== Proteins of Atlantic salmon (Salmo salar) coelomic fluid at ovulation (rows 1–337 of 675) ==

Coelomic fluid was collected from individual ovulated Atlantic salmon females and analysed by label-free shotgun proteomics. Salmonids release their eggs into the body cavity at ovulation, where the eggs are bathed in coelomic fluid. Eggs can stay there for several days without losing viability, and the fluid's proteins are thought to contribute to this.

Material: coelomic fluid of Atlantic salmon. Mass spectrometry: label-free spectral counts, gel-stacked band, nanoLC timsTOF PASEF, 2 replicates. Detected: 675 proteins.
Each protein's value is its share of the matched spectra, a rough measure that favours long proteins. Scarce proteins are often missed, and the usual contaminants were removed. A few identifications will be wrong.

id	protein	share (%)	found_in
XP_014024135.1	vitellogenin	10	2/2
alb1	Albumin 1	4.8	2/2
XP_014042342.1	complement C3	4.7	2/2
XP_014045807.1	serotransferrin-1 isoform X1	4.3	2/2
XP_014017528.1	apolipoprotein A-I isoform X1	3.3	2/2
XP_014030085.1	hemopexin-like	3.1	2/2
XP_014061305.1	alpha-1-antitrypsin homolog	2.1	2/2
XP_014007833.1	fibronectin	1.5	2/2
XP_014007262.1	hemopexin-like	1.4	2/2
XP_013979096.1	histidine-rich glycoprotein-like	1.2	2/2
alb2	Albumin 2	1.2	2/2
NP_001133918.1	angiotensinogen precursor	1	2/2
XP_013981919.1	prothrombin-like	0.89	2/2
XP_013999411.1	apolipoprotein B-100 isoform X3	0.85	2/2
XP_014030273.1	complement C5	0.85	2/2
XP_013979099.1	ceruloplasmin	0.79	2/2
XP_014058600.1	uncharacterized protein LOC106606767	0.75	2/2
XP_014017973.1	alpha-2-macroglobulin-like	0.74	2/2
XP_014012273.1	fibrinogen alpha chain-like	0.73	2/2
XP_014017955.1	alpha-2-macroglobulin-like	0.72	2/2
XP_013986740.1	complement C3-like	0.72	2/2
XP_014051546.1	complement factor B-like	0.66	2/2
XP_014069237.1	alpha-2-macroglobulin-like isoform X1	0.65	2/2
XP_014023085.1	inter-alpha-trypsin inhibitor heavy chain H3-like isoform X1	0.65	2/2
salarin	Cystein proteinase inhibitor protein salarin	0.64	2/2
XP_014064507.1	plasma protease C1 inhibitor-like	0.6	2/2
XP_014006414.1	uncharacterized protein LOC106574835	0.6	2/2
XP_014038830.1	venom factor-like, partial	0.55	2/2
XP_013989724.1	filamin-A isoform X1	0.55	2/2
XP_014069240.1	alpha-2-macroglobulin-like	0.55	2/2
XP_014057390.1	complement C4-like, partial	0.53	2/2
NP_001117104.1	antithrombin protein precursor	0.53	2/2
XP_014071158.1	vitellogenin-like	0.5	2/2
NP_001134612.1	apolipoprotein A-I precursor	0.5	2/2
XP_014050741.1	fibrinogen gamma chain-like	0.49	2/2
XP_014069949.1	complement C4-like	0.46	2/2
XP_013979020.1	complement factor H-like	0.44	2/2
NP_001266041.1	serine protease-like protein	0.44	2/2
XP_013979095.1	histidine-rich glycoprotein-like	0.44	2/2
XP_014042513.1	complement factor H-like	0.43	2/2
XP_014011065.1	apolipoprotein Eb-like	0.43	2/2
XP_014012275.1	fibrinogen beta chain-like	0.42	2/2
XP_013984985.1	complement factor B-like	0.41	2/2
XP_014019196.1	haptoglobin-like	0.4	2/2
XP_013994122.1	complement component C9	0.4	2/2
XP_013996147.1	complement C3-like isoform X1	0.4	2/2
XP_014050947.1	plasma protease C1 inhibitor-like	0.4	2/2
XP_014011142.1	sex hormone-binding globulin-like	0.38	2/2
XP_014060635.1	plasminogen-like	0.38	2/2
XP_014057995.1	uncharacterized protein LOC106606371	0.37	2/2
LOC106584303	Kininogen	0.37	2/2
XP_014016163.1	hibernation-specific plasma protein HP-55-like	0.37	2/2
XP_014039265.1	complement factor I	0.36	2/2
NP_001167046.1	complement component C6 precursor	0.36	2/2
NP_001134284.1	Fish-egg lectin precursor	0.36	2/2
XP_013999911.1	plasminogen-like	0.35	2/2
XP_014018408.1	fucolectin-6-like	0.35	2/2
XP_014005720.1	ladderlectin-like	0.33	2/2
XP_014027538.1	beta-2-glycoprotein 1-like	0.33	2/2
XP_014016089.1	prolow-density lipoprotein receptor-related protein 1-like isoform X1	0.33	2/2
XP_014007902.1	coagulation factor VII-like, partial	0.33	2/2
XP_013979753.1	carboxylesterase 5A isoform X1	0.33	2/2
XP_014008665.1	inter-alpha-trypsin inhibitor heavy chain H2-like	0.32	2/2
XP_014062442.1	uncharacterized protein LOC106608805	0.31	2/2
XP_013998562.1	CD5 antigen-like isoform X1	0.31	2/2
XP_014028509.1	complement C3-like	0.3	2/2
XP_013996272.1	zinc-binding protein A33-like	0.28	2/2
XP_014054839.1	leukocyte cell-derived chemotaxin-2-like isoform X1	0.28	2/2
NP_001133245.1	Complement component C7 precursor	0.28	2/2
XP_014011091.1	uncharacterized protein LOC106577517	0.28	2/2
XP_014071479.1	antithrombin-III-like	0.27	2/2
NP_001133362.1	60 kDa lysophospholipase	0.27	2/2
XP_014017766.1	complement C2-like	0.27	2/2
NP_001133929.1	Matrix metalloproteinase-9 precursor	0.26	2/2
XP_014010562.1	catechol O-methyltransferase domain-containing protein 1-like	0.25	2/2
XP_013996689.1	receptor-type tyrosine-protein phosphatase F-like, partial	0.25	2/2
XP_013985441.1	actin, cytoplasmic 1-like	0.25	2/2
XP_013994622.1	vitamin K-dependent protein C	0.24	2/2
XP_013980435.1	zona pellucida sperm-binding protein 3	0.24	2/2
XP_014020607.1	plastin-2	0.24	2/2
XP_013981049.1	protein AMBP-like	0.23	2/2
NP_001117144.1	beta-globin	0.23	2/2
NP_001133404.1	72 kDa type IV collagenase precursor	0.23	2/2
XP_014017816.1	alpha-actinin-4 isoform X1	0.22	2/2
XP_014012593.1	lipocalin-like	0.22	2/2
XP_014045147.1	coagulation factor XIII B chain-like isoform X1	0.22	2/2
XP_014021179.1	fibronectin-like isoform X1	0.22	2/2
XP_013997154.1	ectonucleotide pyrophosphatase/phosphodiesterase family member 2 isoform X1	0.22	2/2
XP_013982075.1	B-cadherin-like	0.21	2/2
XP_014030984.1	B-cadherin-like	0.21	2/2
XP_014060364.1	collagen alpha-1(XII) chain isoform X1	0.2	2/2
XP_013999323.1	cerebellin-2-like	0.2	2/2
XP_013998013.1	tubulin beta-4B chain	0.2	1/2
XP_014066476.1	apolipoprotein B-100-like	0.19	2/2
XP_014033565.1	biotinidase-like	0.19	2/2
XP_013982708.1	glucose-6-phosphate isomerase-like	0.19	2/2
XP_013993006.1	moesin isoform X1	0.19	2/2
XP_014018122.1	complement C4-B-like	0.19	2/2
XP_013988863.1	inter-alpha-trypsin inhibitor heavy chain H3-like isoform X1	0.18	2/2
XP_013986742.1	nidogen-1-like	0.18	2/2
XP_014009887.1	hyaluronan-binding protein 2 isoform X1	0.18	2/2
XP_013986847.1	beta-2-glycoprotein 1-like	0.18	2/2
XP_014047216.1	complement component C8 beta chain	0.18	2/2
XP_014060522.1	protein LEG1 homolog	0.17	2/2
XP_013994225.1	protein AMBP isoform X1	0.17	2/2
XP_014066272.1	protein Z-dependent protease inhibitor-like	0.17	2/2
XP_014013823.1	retinol-binding protein 4-B	0.17	2/2
NP_001133581.1	latexin precursor	0.17	2/2
XP_014069346.1	vitamin K-dependent protein S-like isoform X2	0.17	2/2
actb	Actin, cytoplasmic 1	0.17	1/2
XP_014024904.1	sulfhydryl oxidase 1-like	0.17	2/2
XP_014031743.1	thrombospondin-1-like	0.16	1/2
NP_001161991.1	protein disulfide-isomerase A3 precursor	0.16	2/2
XP_014013113.1	coagulation factor XIII A chain-like	0.16	2/2
NP_001135114.1	78 kDa glucose-regulated protein precursor	0.16	2/2
hbb	Hemoglobin subunit beta	0.16	2/2
XP_014016718.1	transcobalamin-2-like	0.16	2/2
XP_014057055.1	apolipoprotein Eb-like	0.15	2/2
XP_014051110.1	ecto-ADP-ribosyltransferase 4-like	0.15	2/2
XP_014035885.1	prosaposin-like isoform X1	0.15	2/2
XP_014069246.1	alpha-2-macroglobulin-like isoform X1	0.15	2/2
XP_013991157.1	keratin, type II cytoskeletal 8-like	0.15	2/2
NP_001117004.1	heat shock protein HSP 90-beta	0.15	2/2
NP_001139898.1	Transaldolase	0.15	2/2
XP_014053065.1	hypoxia up-regulated protein 1	0.14	2/2
XP_013987022.1	N-acetylmuramoyl-L-alanine amidase-like	0.14	2/2
XP_013980498.1	proline-rich protein 36-like	0.14	2/2
NP_001133794.1	fibulin-1 precursor	0.14	2/2
NP_001133534.1	lumican precursor	0.14	2/2
XP_014026964.1	very low-density lipoprotein receptor-like	0.14	2/2
NP_001167032.1	tubulin, alpha 8 like 3-1	0.13	2/2
XP_014020344.1	follistatin-related protein 1	0.13	2/2
NP_001167116.1	Coagulation factor XIII A chain	0.13	2/2
XP_014018524.1	LOW QUALITY PROTEIN: alpha-2-antiplasmin-like	0.13	2/2
XP_013990237.1	complement component C7-like	0.13	2/2
NP_001134716.1	Nucleoside diphosphate kinase A	0.13	2/2
XP_014032604.1	cytosolic non-specific dipeptidase-like	0.13	2/2
XP_013989231.1	hepatocyte growth factor-like protein isoform X1	0.13	2/2
XP_014040458.1	uromodulin-like	0.13	2/2
XP_014010827.1	malate dehydrogenase, cytoplasmic-like isoform X1	0.12	2/2
XP_013999413.1	apolipoprotein B-100-like	0.12	2/2
XP_013986849.1	beta-2-glycoprotein 1-like isoform X2	0.12	2/2
XP_014014493.1	angiotensin-converting enzyme-like	0.12	2/2
NP_001133188.1	creatine kinase-2	0.12	2/2
XP_014016007.1	tubulin beta-1 chain	0.12	2/2
NP_001158744.1	Beta-2-glycoprotein 1 precursor	0.12	2/2
XP_014035981.1	integrin beta-1-like isoform X1	0.12	2/2
XP_013997187.1	H-2 class I histocompatibility antigen, Q10 alpha chain-like	0.12	2/2
XP_013996149.1	complement factor B-like	0.12	2/2
NP_001134140.1	c-reactive protein, pentraxin-related precursor	0.12	2/2
XP_014003107.1	ectonucleotide pyrophosphatase/phosphodiesterase family member 2-like, partial	0.12	2/2
XP_014053136.1	heparin cofactor 2-like	0.12	2/2
XP_014072250.1	kininogen-1-like	0.12	2/2
XP_014018258.1	heat shock cognate 71 kDa protein isoform X1	0.12	2/2
NP_001133174.1	triosephosphate isomerase B	0.12	2/2
XP_013987532.1	WD repeat-containing protein 1-like	0.12	2/2
XP_014023881.1	filamin-B	0.12	2/2
NP_001133687.1	Keratin, type II cytoskeletal 8	0.11	2/2
XP_014044825.1	vascular cell adhesion protein 1-like isoform X1	0.11	2/2
XP_013981395.1	endoplasmin-like	0.11	2/2
XP_014014374.1	uncharacterized protein LOC106579212	0.11	2/2
XP_013997773.1	alpha-N-acetylgalactosaminide alpha-2,6-sialyltransferase 1-like	0.11	2/2
XP_013983772.1	versican core protein	0.11	2/2
NP_001133187.1	creatine kinase-1	0.11	2/2
XP_014037150.1	complement C3-like, partial	0.11	2/2
XP_013981063.1	glucose-6-phosphate isomerase	0.11	2/2
XP_013996438.1	elongation factor 2-like	0.11	2/2
XP_013987448.1	inter-alpha-trypsin inhibitor heavy chain H3-like isoform X1	0.1	1/2
XP_014032820.1	major histocompatibility complex class I-related gene protein-like	0.1	2/2
XP_014019931.1	coagulation factor V-like isoform X1	0.1	2/2
XP_014010115.1	multiple inositol polyphosphate phosphatase 1-like isoform X1	0.1	2/2
XP_013999402.1	leucine-rich alpha-2-glycoprotein-like	0.1	2/2
NP_001133366.1	Alpha-enolase	0.1	2/2
NP_001167257.1	Coagulation factor X precursor	0.1	2/2
XP_014043996.1	C-type lectin lectoxin-Thr1-like	0.1	1/2
NP_001134751.1	Metalloproteinase inhibitor 2 precursor	0.1	2/2
XP_014032104.1	cathepsin D-like	0.097	2/2
XP_014052907.1	alpha-2-antiplasmin-like	0.097	2/2
XP_014002693.1	keratin, type I cytoskeletal 18	0.096	2/2
XP_014022051.1	inter-alpha-trypsin inhibitor heavy chain H3-like isoform X2	0.096	2/2
XP_013995979.1	complement component C8 alpha chain	0.096	2/2
XP_014021386.1	14-3-3 protein beta/alpha-1	0.096	2/2
XP_014000972.1	lysozyme C II	0.095	2/2
XP_014010062.1	heme-binding protein 2-like	0.094	2/2
XP_013999800.1	protein LEG1 homolog	0.093	2/2
XP_014026319.1	putative aminopeptidase W07G4.4	0.091	2/2
XP_014048200.1	heme-binding protein 2-like	0.09	2/2
NP_001117052.1	C type lectin receptor B	0.089	2/2
XP_014026236.1	thrombospondin-4-B-like	0.089	2/2
XP_014035769.1	vinculin-like isoform X1	0.089	2/2
XP_013999912.1	cation-independent mannose-6-phosphate receptor-like isoform X1	0.087	2/2
XP_014042912.1	cathepsin D-like, partial	0.086	2/2
XP_014017000.1	putative aminopeptidase W07G4.4	0.083	2/2
XP_014038491.1	cartilage acidic protein 1-like isoform X1	0.082	2/2
XP_014005348.1	complement C1r-A subcomponent-like isoform X1	0.082	2/2
NP_001133079.1	heat shock cognate 71 kDa protein	0.081	2/2
XP_014048376.1	complement C1q-like protein 2	0.081	2/2
XP_013998969.1	serum albumin 2-like	0.079	2/2
XP_013990965.1	complement receptor type 2-like isoform X2	0.079	1/2
XP_014054426.1	bifunctional epoxide hydrolase 2-like	0.079	2/2
XP_014059530.1	synaptic vesicle membrane protein VAT-1 homolog	0.079	2/2
XP_014043754.1	mannan-binding lectin serine protease 2-like	0.078	2/2
XP_014052357.1	plastin-3	0.078	2/2
XP_014012364.1	profilin-2-like	0.078	2/2
XP_014030611.1	prothrombin-like isoform X1	0.077	2/2
XP_013979697.1	cholesteryl ester transfer protein-like	0.077	2/2
XP_014027683.1	alpha-1-antitrypsin-like	0.077	2/2
XP_014055605.1	lysozyme g isoform X1	0.077	2/2
XP_014071486.1	LOW QUALITY PROTEIN: vascular cell adhesion protein 1	0.077	2/2
NP_001133115.1	fast myotomal muscle actin 2	0.077	2/2
XP_014026218.1	transitional endoplasmic reticulum ATPase	0.076	2/2
XP_014018359.1	uncharacterized protein LOC106581121 isoform X1	0.075	2/2
XP_014063047.1	L-lactate dehydrogenase B chain	0.074	2/2
XP_014005721.1	ladderlectin-like	0.073	2/2
XP_014068729.1	SPARC-like	0.073	2/2
XP_014004138.1	uncharacterized protein LOC106573538	0.073	2/2
XP_013987450.1	inter-alpha-trypsin inhibitor heavy chain H3-like isoform X3	0.072	2/2
XP_014052906.1	pigment epithelium-derived factor-like	0.072	2/2
XP_014067863.1	saxitoxin and tetrodotoxin-binding protein 1-like	0.072	2/2
XP_013993250.1	alpha-2-antiplasmin-like isoform X1	0.071	2/2
XP_014000556.1	protein Z-dependent protease inhibitor-like	0.071	2/2
XP_014059738.1	insulin-like growth factor-binding protein complex acid labile subunit	0.07	2/2
NP_001134006.1	transketolase-like protein 2	0.07	2/2
XP_014041638.1	hemoglobin subunit alpha-4-like	0.069	2/2
XP_014046330.1	serotransferrin-1-like, partial	0.069	2/2
XP_013984632.1	cofilin-2-like	0.069	2/2
XP_014069241.1	alpha-2-macroglobulin-like	0.069	2/2
XP_014045272.1	alpha-2-HS-glycoprotein-like	0.068	2/2
B5DGM7	Fructose-bisphosphate aldolase A	0.068	2/2
XP_014063348.1	inter-alpha-trypsin inhibitor heavy chain H2	0.068	2/2
NP_001133672.1	14-3-3 protein beta/alpha-2	0.067	2/2
XP_014055092.1	saxitoxin and tetrodotoxin-binding protein 2-like	0.067	2/2
XP_014024516.1	proteoglycan 4-like isoform X1	0.067	2/2
XP_014016495.1	heparin cofactor 2	0.066	2/2
NP_001117057.1	anti-mullerian hormone precursor	0.066	2/2
NP_001135205.1	Rab GDP dissociation inhibitor beta	0.066	2/2
XP_014036616.1	leukocyte elastase inhibitor-like	0.065	2/2
XP_014043074.1	protein Z-dependent protease inhibitor-like isoform X1	0.065	2/2
NP_001167391.1	fructose-bisphosphate aldolase A	0.064	2/2
XP_014007003.1	phospholipase A2 inhibitor 31 kDa subunit-like	0.064	2/2
XP_014038019.1	aspartate aminotransferase, cytoplasmic-like isoform X1	0.064	2/2
XP_014062047.1	calcium/calmodulin-dependent protein kinase type II subunit delta isoform X1	0.064	2/2
XP_014011538.1	glyceraldehyde-3-phosphate dehydrogenase	0.064	2/2
XP_014013383.1	microfibril-associated glycoprotein 4-like, partial	0.063	2/2
NP_001133996.1	Collagenase 3 precursor	0.062	2/2
NP_001133201.1	phosphoglycerate mutase 2-1 (muscle)	0.062	2/2
XP_014037715.1	microfibril-associated glycoprotein 4-like isoform X1	0.062	2/2
NP_001135793.1	adenosylhomocysteinase	0.061	2/2
XP_014062103.1	ependymin-like	0.061	2/2
XP_014001281.1	6-phosphogluconate dehydrogenase, decarboxylating	0.061	2/2
XP_014025952.1	EGF-containing fibulin-like extracellular matrix protein 1 isoform X1	0.06	2/2
XP_014048942.1	myosin-9-like isoform X1	0.06	2/2
XP_014061843.1	fibrinogen alpha chain-like	0.059	2/2
XP_014033146.1	mucin-19-like	0.058	2/2
XP_014023640.1	phospholipid transfer protein-like	0.056	2/2
NP_001135186.1	Beta-Ala-His dipeptidase	0.055	2/2
NP_001167336.1	Prolyl endopeptidase	0.054	2/2
NP_001133556.1	Adenylyl cyclase-associated protein 1	0.054	2/2
NP_001135161.1	2-peptidylprolyl isomerase A	0.053	2/2
XP_014011074.1	acidic mammalian chitinase-like	0.052	2/2
NP_001134964.1	Glutathione S-transferase A	0.051	2/2
XP_014042760.1	complement C1q subcomponent subunit B-like	0.051	2/2
XP_014042118.1	hemoglobin subunit beta-like	0.051	2/2
XP_014003887.1	complement C4-B	0.051	2/2
XP_014008307.1	calumenin isoform X1	0.05	2/2
XP_014049817.1	mannose-binding protein C-like	0.05	2/2
NP_001133531.1	fibulin 4 precursor	0.05	2/2
NP_001133464.1	Para-nitrobenzyl esterase	0.05	2/2
XP_014064398.1	sialic acid synthase-like	0.049	2/2
NP_001117171.1	beta-2-microglobulin precursor	0.049	2/2
NP_001134939.1	Tubulin alpha-1A chain	0.049	1/2
XP_013999403.1	leucine-rich alpha-2-glycoprotein-like	0.048	2/2
XP_014060138.1	ezrin-like	0.048	2/2
XP_014051673.1	lipocalin-like	0.048	2/2
XP_014051519.1	coagulation factor IX	0.048	2/2
XP_014038149.1	alpha-2-macroglobulin-like	0.047	2/2
XP_014042065.1	phosphoglucomutase-2	0.047	2/2
XP_014070078.1	alpha-2-antiplasmin-like isoform X1	0.046	2/2
XP_014032612.1	uncharacterized protein LOC106588302	0.046	2/2
XP_014069191.1	alpha-2-macroglobulin-like	0.045	2/2
XP_014023528.1	thioredoxin reductase 1, cytoplasmic-like	0.045	1/2
NP_001133698.1	syncoilin	0.045	2/2
NP_001117143.1	pentraxin precursor	0.045	2/2
XP_013994399.1	dorsalin-1-like	0.044	2/2
NP_001167055.1	alpha-actinin-1	0.044	2/2
XP_014056335.1	uncharacterized protein LOC106605344 isoform X1	0.044	2/2
XP_014000191.1	talin-1 isoform X1	0.044	2/2
XP_014032748.1	ectonucleotide pyrophosphatase/phosphodiesterase family member 2-like	0.044	2/2
XP_014019346.1	collagen alpha-3(VI) chain-like isoform X5	0.044	2/2
XP_014040469.1	fibronectin-like, partial	0.043	2/2
XP_014035710.1	metalloproteinase inhibitor 2-like	0.043	2/2
XP_014059766.1	hemoglobin subunit beta-like	0.043	2/2
XP_014031544.1	xaa-Pro dipeptidase-like isoform X1	0.043	1/2
NP_001134155.1	Creatine kinase, testis isozyme	0.043	1/2
Q91482	Parvalbumin beta 1	0.043	2/2
XP_013986620.1	EGF-containing fibulin-like extracellular matrix protein 1 isoform X1	0.043	1/2
XP_014037121.1	lipocalin-like	0.042	2/2
NP_001136186.1	Tropomyosin alpha-3 chain	0.042	2/2
NP_001167108.1	Clusterin precursor	0.042	2/2
XP_014048489.1	insulin-like growth factor-binding protein complex acid labile subunit	0.042	2/2
XP_014025344.1	fibulin-1-like isoform X1	0.041	2/2
XP_014050463.1	N-acetylgalactosaminyltransferase 7-like isoform X1	0.041	2/2
hba	Hemoglobin subunit alpha	0.04	1/2
XP_014058670.1	CD97 antigen-like	0.04	2/2
NP_001133751.1	Thymidine phosphorylase	0.04	2/2
XP_014053950.1	plastin-3-like	0.04	2/2
XP_014054642.1	ribonuclease-like 3	0.04	2/2
XP_014041303.1	complement C4-like, partial	0.04	2/2
XP_014002314.1	cystatin-1-like	0.04	2/2
XP_014007348.1	UDP-glucose:glycoprotein glucosyltransferase 1-like isoform X1	0.04	1/2
XP_014068396.1	neutral alpha-glucosidase AB-like isoform X1	0.04	1/2
XP_013982640.1	xaa-Pro dipeptidase-like	0.04	1/2
NP_001134381.1	Ependymin-1 precursor	0.039	2/2
XP_014035397.1	uncharacterized protein LOC106589669 isoform X1	0.039	2/2
XP_013978510.1	proteoglycan 4-like	0.038	2/2
XP_014034010.1	polypeptide N-acetylgalactosaminyltransferase 4-like	0.038	2/2
XP_013978737.1	transthyretin isoform X1	0.038	2/2
XP_014004114.1	zona pellucida sperm-binding protein 4-like	0.038	2/2
XP_014071954.1	cysteine-rich motor neuron 1 protein-like	0.038	2/2
XP_013980319.1	pro-cathepsin H-like	0.038	2/2
XP_013980841.1	poly(U)-specific endoribonuclease-C-like	0.037	2/2
XP_014043980.1	collagen alpha-1(VI) chain-like	0.037	2/2
XP_014018440.1	CD166 antigen homolog A-like isoform X1	0.037	2/2
XP_013979022.1	complement factor H-like, partial	0.037	2/2
XP_014002330.1	45 kDa calcium-binding protein	0.037	1/2
XP_013985333.1	hephaestin-like protein 1	0.037	1/2
XP_014035477.1	fibulin-7-like isoform X1	0.036	2/2
XP_014004702.1	tubulin alpha-1A chain isoform X1	0.036	1/2
XP_014065714.1	14-3-3 protein beta/alpha-1-like	0.036	2/2
XP_014065859.1	glutaminyl-peptide cyclotransferase-like	0.035	2/2
NP_001134015.1	aminopeptidase B	0.035	2/2
XP_014030860.1	pyruvate kinase PKM-like isoform X1	0.035	2/2
XP_014019416.1	actin-related protein 3-like	0.035	2/2
NP_001133769.1	carbonic anhydrase	0.035	2/2
NP_001135026.1	chymotrypsin-like precursor	0.035	2/2
XP_014011079.1	apolipoprotein C-I-like	0.034	2/2
XP_013987854.1	enolase-like	0.034	2/2

Vitellogenin, albumin, complement C3, serotransferrin and apolipoprotein A-I lead the list, which gives the fluid a broadly plasma-like composition. The fluid also carries many protease inhibitors, including alpha-1-antitrypsin, alpha-2-macroglobulins, plasma protease C1 inhibitor, antithrombin and the cysteine proteinase inhibitor salarin. Vitellogenin may come partly from the eggs.